== Acyl-CoA dehydrogenase (acdA), Pseudomonas putida ==

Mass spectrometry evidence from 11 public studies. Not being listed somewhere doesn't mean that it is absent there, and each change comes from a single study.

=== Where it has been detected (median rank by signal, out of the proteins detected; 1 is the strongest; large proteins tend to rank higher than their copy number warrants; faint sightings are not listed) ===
- cultured cells | #520 of 1900 (10 studies, middle half 430 to 580)

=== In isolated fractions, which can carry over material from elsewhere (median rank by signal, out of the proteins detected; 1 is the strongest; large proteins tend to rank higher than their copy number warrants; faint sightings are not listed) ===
- cultured cells, membranes | #550 of 2400 (1 study)

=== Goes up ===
- gacA deletion vs parent strain — engineered Pseudomonas putida KT2440 strain 2162 cells — 1.5x (n=4)
- isoprenol vs no isoprenol — Pseudomonas putida KT2440 strain HGL0640 cultured in M9 glucose medium — 2.7x (n=3)
- 48 h vs 8 h in tubes — Pseudomonas putida KT2440 engineered strain 2595 — 1.5x (n=3)

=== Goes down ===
- acetate-evolved clone vs parental strain, both grown in 100 mM acetate — genome-reduced Pseudomonas putida KT2440 SEM1.4 cells grown on acetate minimal medium — 1.6x (n=4)